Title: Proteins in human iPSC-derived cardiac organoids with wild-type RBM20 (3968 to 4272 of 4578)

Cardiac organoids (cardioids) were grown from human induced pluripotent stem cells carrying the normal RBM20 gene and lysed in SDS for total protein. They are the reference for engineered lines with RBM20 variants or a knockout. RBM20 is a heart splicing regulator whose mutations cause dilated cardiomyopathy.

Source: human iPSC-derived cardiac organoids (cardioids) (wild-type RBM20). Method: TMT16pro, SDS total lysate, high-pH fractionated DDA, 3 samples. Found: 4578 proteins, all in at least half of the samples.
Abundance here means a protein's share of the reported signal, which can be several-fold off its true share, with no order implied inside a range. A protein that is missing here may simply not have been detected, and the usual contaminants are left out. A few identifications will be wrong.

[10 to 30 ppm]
gene	description
AARSD1	Alanyl-tRNA editing protein Aarsd1
ACAD11	Acyl-CoA dehydrogenase family member 11
ACADS	Short-chain specific acyl-CoA dehydrogenase, mitochondrial
ACSS3	Acyl-CoA synthetase short-chain family member 3, mitochondrial
ADCY6	Adenylate cyclase type 6
AIFM2	Ferroptosis suppressor protein 1
ANGPTL4	Angiopoietin-related protein 4
APH1A	Gamma-secretase subunit APH-1A
ARHGAP10	Rho GTPase-activating protein 10
ARL2	ADP-ribosylation factor-like protein 2
BCAR1	Breast cancer anti-estrogen resistance protein 1
BMPR2	Bone morphogenetic protein receptor type-2
C1QTNF4	Complement C1q tumor necrosis factor-related protein 4
C1QTNF5	Complement C1q tumor necrosis factor-related protein 5
C2orf72	Uncharacterized protein C2orf72
CASP1	Caspase-1
CEP170	Centrosomal protein of 170 kDa
CHD3	Chromodomain-helicase-DNA-binding protein 3
CHD8	Chromodomain-helicase-DNA-binding protein 8
CHEK2	Serine/threonine-protein kinase Chk2
CLTB	Clathrin light chain B
COMT	Catechol O-methyltransferase
COQ10A	Coenzyme Q-binding protein COQ10 homolog A, mitochondrial
CORO1A	Coronin-1A
CPNE8	Copine-8
CPPED1	Serine/threonine-protein phosphatase CPPED1
CSNK2B	Casein kinase II subunit beta
DCUN1D1	DCN1-like protein 1
DDAH1	N(G),N(G)-dimethylarginine dimethylaminohydrolase 1
DEGS1	Sphingolipid delta(4)-desaturase DES1
DHRS13	Dehydrogenase/reductase SDR family member 13
DLK1	Protein delta homolog 1
DMAP1	DNA methyltransferase 1-associated protein 1
DNAJC2	DnaJ homolog subfamily C member 2
DTYMK	Thymidylate kinase
EHHADH	Peroxisomal bifunctional enzyme
EMG1	Ribosomal RNA small subunit methyltransferase NEP1
ENTPD3	Ectonucleoside triphosphate diphosphohydrolase 3
EPHA2	Ephrin type-A receptor 2
EPN1	Epsin-1
ERCC2	General transcription and DNA repair factor IIH helicase subunit XPD
EXOG	Nuclease EXOG, mitochondrial
EXOSC2	Exosome complex component RRP4
EXTL2	Exostosin-like 2
FAM169A	Soluble lamin-associated protein of 75 kDa
FASTKD2	FAST kinase domain-containing protein 2, mitochondrial
FBLL1	RNA 2'-O-methyltransferase FBLL1
FBXW8	F-box/WD repeat-containing protein 8
FBXW9	F-box/WD repeat-containing protein 9
FTH1	Ferritin heavy chain
FUCA1	Tissue alpha-L-fucosidase
GNL3L	Guanine nucleotide-binding protein-like 3-like protein
GNPTG	N-acetylglucosamine-1-phosphotransferase subunit gamma
HAT1	Histone acetyltransferase type B catalytic subunit
HEBP1	Heme-binding protein 1
HECTD4	Probable E3 ubiquitin-protein ligase HECTD4
HEXB	Beta-hexosaminidase subunit beta
IFT122	Intraflagellar transport protein 122 homolog
IL1RAP	Interleukin-1 receptor accessory protein
INTS12	Integrator complex subunit 12
ISCA1	Iron-sulfur cluster assembly 1 homolog, mitochondrial
KANSL2	KAT8 regulatory NSL complex subunit 2
KAT7	Histone acetyltransferase KAT7
KCTD5	BTB/POZ domain-containing protein KCTD5
KIRREL1	Kin of IRRE-like protein 1
KRT7	Keratin, type II cytoskeletal 7
LGALS4	Galectin-4
LGI2	Leucine-rich repeat LGI family member 2
LRP2	Low-density lipoprotein receptor-related protein 2
LSM2	U6 snRNA-associated Sm-like protein LSm2
LYN	Tyrosine-protein kinase Lyn
LYZ	Lysozyme C
MAK16	Protein MAK16 homolog
MAPRE3	Microtubule-associated protein RP/EB family member 3
MDC1	Mediator of DNA damage checkpoint protein 1
MED23	Mediator of RNA polymerase II transcription subunit 23
MEX3A	RNA-binding protein MEX3A
MLF2	Myeloid leukemia factor 2
MOB2	MOB kinase activator 2
MOG	Myelin-oligodendrocyte glycoprotein
MRPL41	Large ribosomal subunit protein mL41
MRPS23	Small ribosomal subunit protein mS23
MTR	Methionine synthase
NAALAD2	N-acetylated-alpha-linked acidic dipeptidase 2
NAB2	NGFI-A-binding protein 2
NADSYN1	Glutamine-dependent NAD(+) synthetase
NAPG	Gamma-soluble NSF attachment protein
NDUFS8	NADH dehydrogenase [ubiquinone] iron-sulfur protein 8, mitochondrial
NEDD1	Protein NEDD1
NIT2	Omega-amidase NIT2
NOL8	Nucleolar protein 8
NOM1	Nucleolar MIF4G domain-containing protein 1
NSA2	Ribosome biogenesis protein NSA2 homolog
ODR4	Protein odr-4 homolog
PALD1	Paladin
PARP14	Protein mono-ADP-ribosyltransferase PARP14
PCDH20	Protocadherin-20
PCDHA12	Protocadherin alpha-12
PCDHGC3	Protocadherin gamma-C3
PDE4D	3',5'-cyclic-AMP phosphodiesterase 4D
PDF	Peptide deformylase, mitochondrial
PHKA1	Phosphorylase b kinase regulatory subunit alpha, skeletal muscle isoform
PIK3C2A	Phosphatidylinositol 4-phosphate 3-kinase C2 domain-containing subunit alpha
PIP4P1	Type 1 phosphatidylinositol 4,5-bisphosphate 4-phosphatase
PITHD1	PITH domain-containing protein 1
PKP1	Plakophilin-1
PLS1	Plastin-1
PPAT	Amidophosphoribosyltransferase
PTGS2	Prostaglandin G/H synthase 2
PTPN6	Tyrosine-protein phosphatase non-receptor type 6
RAB29	Ras-related protein Rab-7L1
RAB6B	Ras-related protein Rab-6B
RARS2	Probable arginine--tRNA ligase, mitochondrial
RBM27	RNA-binding protein 27
RBM3	RNA-binding protein 3
RLF	Zinc finger protein Rlf
ROMO1	Reactive oxygen species modulator 1
RSU1	Ras suppressor protein 1
RTRAF	RNA transcription, translation and transport factor protein
SCAP	Sterol regulatory element-binding protein cleavage-activating protein
SFT2D3	Vesicle transport protein SFT2C
SFXN4	Sideroflexin-4
SLC12A6	Solute carrier family 12 member 6
SLC18B1	MFS-type transporter SLC18B1
SLC35E1	Solute carrier family 35 member E1
SREK1	Splicing regulatory glutamine/lysine-rich protein 1
SRSF11	Serine/arginine-rich splicing factor 11
ST7	Suppressor of tumorigenicity 7 protein
STAT2	Signal transducer and activator of transcription 2
STON1	Stonin-1
STXBP1	Syntaxin-binding protein 1
SUSD2	Sushi domain-containing protein 2
TAF6L	TAF6-like RNA polymerase II p300/CBP-associated factor-associated factor 65 kDa subunit 6L
TAOK1	Serine/threonine-protein kinase TAO1
TBC1D2B	TBC1 domain family member 2B
TEX264	Testis-expressed protein 264
TFCP2	Alpha-globin transcription factor CP2
TLK1	Serine/threonine-protein kinase tousled-like 1
TMEM115	Transmembrane protein 115
TMEM126A	Transmembrane protein 126A
TMEM263	Transmembrane protein 263
TMF1	TATA element modulatory factor
TTC28	Tetratricopeptide repeat protein 28
TUBA1A	Tubulin alpha-1A chain
UNC119B	Protein unc-119 homolog B
UPF3B	Regulator of nonsense transcripts 3B
UQCC1	Ubiquinol-cytochrome c reductase complex assembly factor 1
XRN1	5'-3' exoribonuclease 1
ZFYVE26	Zinc finger FYVE domain-containing protein 26
ZNF629	Zinc finger protein 629
ZNF687	Zinc finger protein 687
ZNF768	Zinc finger protein 768

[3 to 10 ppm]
symbol	protein name
ABT1	Activator of basal transcription 1
ACAD10	Acyl-CoA dehydrogenase family member 10
ADAMTS19	A disintegrin and metalloproteinase with thrombospondin motifs 19
AFAP1	Actin filament-associated protein 1
ALPK3	Alpha-protein kinase 3
ALS2	Alsin
ANOS1	Anosmin-1
AP5Z1	AP-5 complex subunit zeta-1
ARB2A	Cotranscriptional regulator ARB2A
ARHGDIB	Rho GDP-dissociation inhibitor 2
ARHGEF10	Rho guanine nucleotide exchange factor 10
ARHGEF17	Rho guanine nucleotide exchange factor 17
ATAD2B	ATPase family AAA domain-containing protein 2B
ATPAF2	ATP synthase mitochondrial F1 complex assembly factor 2
BTN3A3	Butyrophilin subfamily 3 member A3
CACNA1C	Voltage-dependent L-type calcium channel subunit alpha-1C
CDC42BPA	Serine/threonine-protein kinase MRCK alpha
CDKAL1	Threonylcarbamoyladenosine tRNA methylthiotransferase
CFH	Complement factor H
COQ9	Ubiquinone biosynthesis protein COQ9, mitochondrial
CSRP2	Cysteine and glycine-rich protein 2
CUL9	Cullin-9
CWC15	Spliceosome-associated protein CWC15 homolog
CYB5A	Cytochrome b5
DAB2IP	Disabled homolog 2-interacting protein
DHX35	Probable ATP-dependent RNA helicase DHX35
DLG3	Disks large homolog 3
DNAJC21	DnaJ homolog subfamily C member 21
DPYSL4	Dihydropyrimidinase-related protein 4
DVL2	Segment polarity protein dishevelled homolog DVL-2
DYM	Dymeclin
ELP6	Elongator complex protein 6
EPHA4	Ephrin type-A receptor 4
EPS8L2	Epidermal growth factor receptor kinase substrate 8-like protein 2
ERCC4	DNA repair endonuclease XPF
EWSR1	RNA-binding protein EWS
FAM120B	Constitutive coactivator of peroxisome proliferator-activated receptor gamma
FAM50A	Protein FAM50A
FASTKD5	FAST kinase domain-containing protein 5, mitochondrial
FIG4	Polyphosphoinositide phosphatase
FRZB	Secreted frizzled-related protein 3
FZD7	Frizzled-7
GALNT4	Polypeptide N-acetylgalactosaminyltransferase 4
GBP1	Guanylate-binding protein 1
GGA1	ADP-ribosylation factor-binding protein GGA1
GLDC	Glycine dehydrogenase (decarboxylating), mitochondrial
GOSR2	Golgi SNAP receptor complex member 2
GPM6B	Neuronal membrane glycoprotein M6-b
GRAMD4	GRAM domain-containing protein 4
GTF2B	Transcription initiation factor IIB
GTF2E2	Transcription initiation factor IIE subunit beta
HACD1	Very-long-chain (3R)-3-hydroxyacyl-CoA dehydratase 1
HIC1	Hypermethylated in cancer 1 protein
HS3ST3B1	Heparan sulfate glucosamine 3-O-sulfotransferase 3B1
ICA1	Islet cell autoantigen 1
IMPDH1	Inosine-5'-monophosphate dehydrogenase 1
KDM5A	Lysine-specific demethylase 5A
KDM5C	Lysine-specific demethylase 5C
KIF1C	Kinesin-like protein KIF1C
KLC2	Kinesin light chain 2
KMT5C	Histone-lysine N-methyltransferase KMT5C
LIMS3	LIM and senescent cell antigen-like-containing domain protein 3
LPAR1	Lysophosphatidic acid receptor 1
LRRFIP1	Leucine-rich repeat flightless-interacting protein 1
LSM12	Protein LSM12
MARCKSL1	MARCKS-related protein
MCC	Colorectal mutant cancer protein
MCM3AP	Germinal-center associated nuclear protein
MEP1A	Meprin A subunit alpha
METTL14	N(6)-adenosine-methyltransferase non-catalytic subunit METTL14
MISP	Mitotic interactor and substrate of PLK1
MLH1	DNA mismatch repair protein Mlh1
MPDZ	Multiple PDZ domain protein
MPHOSPH6	M-phase phosphoprotein 6
MRAS	Ras-related protein M-Ras
MTSS2	Protein MTSS 2
MVB12B	Multivesicular body subunit 12B
NAA35	N-alpha-acetyltransferase 35, NatC auxiliary subunit
NCF4	Neutrophil cytosol factor 4
NCOR1	Nuclear receptor corepressor 1
NDC80	Kinetochore protein NDC80 homolog
NEDD4	E3 ubiquitin-protein ligase NEDD4
NEU1	Sialidase-1
NOL7	U3 small nucleolar RNA-associated protein NOL7
NSMCE4A	Non-structural maintenance of chromosomes element 4 homolog A
NT5C2	Cytosolic purine 5'-nucleotidase
PCF11	Pre-mRNA cleavage complex 2 protein Pcf11
PCSK5	Proprotein convertase subtilisin/kexin type 5
PDCL	Phosducin-like protein
PDZK1	Na(+)/H(+) exchange regulatory cofactor NHE-RF3
PEAR1	Platelet endothelial aggregation receptor 1
PEX16	Peroxisomal membrane protein PEX16
PEX6	Peroxisomal ATPase PEX6
PI4K2A	Phosphatidylinositol 4-kinase type 2-alpha
PLAUR	Urokinase plasminogen activator surface receptor
PLCXD3	PI-PLC X domain-containing protein 3
PLEKHM2	Pleckstrin homology domain-containing family M member 2
POLD3	DNA polymerase delta subunit 3
POMGNT2	Protein O-linked-mannose beta-1,4-N-acetylglucosaminyltransferase 2
POP1	Ribonucleases P/MRP protein subunit POP1
PPP6R1	Serine/threonine-protein phosphatase 6 regulatory subunit 1
RAB2B	Ras-related protein Rab-2B
RAB4B	Ras-related protein Rab-4B
RAD23A	UV excision repair protein RAD23 homolog A
RAPH1	Ras-associated and pleckstrin homology domains-containing protein 1
RASA1	Ras GTPase-activating protein 1
REEP1	Receptor expression-enhancing protein 1
RELCH	RAB11-binding protein RELCH
RHOB	Rho-related GTP-binding protein RhoB
RHOG	Rho-related GTP-binding protein RhoG
RING1	E3 ubiquitin-protein ligase RING1
RPP38	Ribonuclease P protein subunit p38
SBF1	Myotubularin-related protein 5
SEC61A2	Protein transport protein Sec61 subunit alpha isoform 2
SEMA5A	Semaphorin-5A
SERPING1	Plasma protease C1 inhibitor
SETD3	Actin-histidine N-methyltransferase
SGSH	N-sulphoglucosamine sulphohydrolase
SLC39A14	Metal cation symporter ZIP14
SMG8	Nonsense-mediated mRNA decay factor SMG8
SORBS3	Vinexin
SOS1	Son of sevenless homolog 1
SPNS1	Protein spinster homolog 1
SRFBP1	Serum response factor-binding protein 1
SRI	Sorcin
ST3GAL6	Type 2 lactosamine alpha-2,3-sialyltransferase
STK25	Serine/threonine-protein kinase 25
STRIP1	Striatin-interacting protein 1
STUB1	E3 ubiquitin-protein ligase CHIP
TAF2	Transcription initiation factor TFIID subunit 2
TAPT1	Transmembrane anterior posterior transformation protein 1 homolog
TDP1	Tyrosyl-DNA phosphodiesterase 1
TFB1M	Dimethyladenosine transferase 1, mitochondrial
THG1L	Probable tRNA(His) guanylyltransferase
THOP1	Thimet oligopeptidase
TMEM63A	Mechanosensitive cation channel TMEM63A
TMEM97	Sigma intracellular receptor 2
TMUB1	Transmembrane and ubiquitin-like domain-containing protein 1
TOMM22	Mitochondrial import receptor subunit TOM22 homolog
TPRG1L	Tumor protein p63-regulated gene 1-like protein
TRIP11	Thyroid receptor-interacting protein 11
TRIP13	Pachytene checkpoint protein 2 homolog
TRMT11	tRNA (guanine(10)-N(2))-methyltransferase TRMT11
TTC19	Tetratricopeptide repeat protein 19, mitochondrial
UHRF2	E3 ubiquitin-protein ligase UHRF2
WDR44	WD repeat-containing protein 44
WDR74	WD repeat-containing protein 74
WDR91	WD repeat-containing protein 91
XPNPEP3	Xaa-Pro aminopeptidase 3
ZC3H7A	Zinc finger CCCH domain-containing protein 7A
ZFYVE1	Zinc finger FYVE domain-containing protein 1
ZNF652	Zinc finger protein 652
ZNF800	Zinc finger protein 800